**ECP63 (Late embryogenesis abundant protein ECP63), Arabidopsis thaliana**

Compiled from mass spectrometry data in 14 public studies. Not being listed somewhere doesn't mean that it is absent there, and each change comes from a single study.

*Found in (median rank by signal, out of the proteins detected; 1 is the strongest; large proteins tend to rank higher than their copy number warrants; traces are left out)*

- dry seed  no. 76 of 2800 (1 study)
- seed  no. 150 of 1400 (3 studies, 93 to 320)
- seedling  no. 1400 of 5000 (5 studies, 49 to 3900)

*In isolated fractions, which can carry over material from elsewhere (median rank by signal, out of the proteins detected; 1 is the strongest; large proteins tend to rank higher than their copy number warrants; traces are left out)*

- germinating seed, heat-stable proteome  no. 26 of 490 (1 study)
- seed, heat-stable proteome  no. 32 of 250 (1 study)
- seed, polysomes  no. 200 of 5300 (1 study)
- seedling, heat-stable proteome  no. 98 of 650 (1 study)
- seed, monosomes  no. 420 of 6300 (1 study)
- hypocotyl, cytosol  no. 790 of 2900 (1 study)

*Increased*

- seeds of Arabidopsis thaliana accession Cvi-0 vs seeds of Arabidopsis thaliana accession Col-0 | Cvi-0 vs Col-0, imbibed seeds, monosomal fraction | 4.7x (n=3)
- seeds of Arabidopsis thaliana accession Cvi-0 vs seeds of Arabidopsis thaliana accession Col-0 | Cvi-0 vs Col-0, imbibed seeds, polysomal fraction | 8.3x (n=3)

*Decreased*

- seeds of Arabidopsis thaliana Col-0 | 48 h vs 26 h after imbibition | 2.5x (n=3)
- seeds of Arabidopsis thaliana Col-0 | 72 h vs 48 h after imbibition | 2.3x (n=3)
- seeds of Arabidopsis thaliana accession Col-0 | imbibed (48 h) vs freshly harvested seeds, polysomal fraction | 6.9x (n=3)
- whole seedlings of Arabidopsis thaliana Col-0 grown 3 days in the dark | 24 h white light vs 0 h (etiolated) | 2.2x (n=3)
- whole seedlings of Arabidopsis thaliana Col-0 grown 3 days in the dark | 48 h white light vs 0 h (etiolated) | 6.3x (n=3)
- whole seedlings of Arabidopsis thaliana Col-0 grown 3 days in the dark | 72 h white light vs 0 h (etiolated) | 5.7x (n=3)
- whole seedlings of Arabidopsis thaliana Col-0 grown 3 days in the dark | 96 h white light vs 0 h (etiolated) | 5.9x (n=3)
- Arabidopsis thaliana plants | nitrogen starvation vs control with nitrogen, in atg7 knockout | 1.8x (n=4)

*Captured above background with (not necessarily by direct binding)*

- streptavidin pull-downs from 5-day-old Arabidopsis thaliana whole seedlings | TurboID-YFP-LTI6b pull-down vs no-bait background control, in cesa3je5 | quantified only in je5 LTI6b bait (n=3)